## SMARCA2 (SWI/SNF related, matrix associated, actin dependent regulator of chromatin, subfamily a, member 2), Sus scrofa

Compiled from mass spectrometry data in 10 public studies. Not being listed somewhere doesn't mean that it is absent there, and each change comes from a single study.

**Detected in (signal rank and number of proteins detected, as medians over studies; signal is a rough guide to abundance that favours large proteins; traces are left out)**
- pituitary gland	rank 2100 of 6400 (1 study)
- proximal colon	rank 1600 of 3500 (1 study)
- right atrium	rank 2200 of 5200 (1 study)
- right ventricle	rank 2200 of 5000 (1 study)
- pancreatic ductal organoids	rank 2900 of 8300 (1 study)
- left atrium	rank 2300 of 5200 (1 study)
- left ventricle	rank 2300 of 5000 (1 study)
- cecum	rank 2000 of 3500 (1 study)
- lung	rank 2400 of 4600 (1 study)
- lung lower lobe	rank 2000 of 3200 (1 study)
- ileum	rank 2000 of 3300 (1 study)
- pancreas	rank 3100 of 6900 (1 study)
- lung upper lobe	rank 2000 of 2900 (1 study)
- kidney	rank 2300 of 3300 (1 study)
- endometrium	rank 3000 of 5100 (1 study)
- liver	rank 3900 of 5600 (1 study)